**ELK domain-containing protein (NCU04826) in Neurospora crassa**

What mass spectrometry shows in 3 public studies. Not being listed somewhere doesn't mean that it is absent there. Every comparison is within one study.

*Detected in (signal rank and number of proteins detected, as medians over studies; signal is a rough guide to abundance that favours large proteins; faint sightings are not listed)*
* cultured cells [rank 170 of 3200 (2 studies, 54 to 280)]
* conidia [rank 1100 of 3600 (1 study)]
* mycelium [rank 1600 of 3600 (1 study)]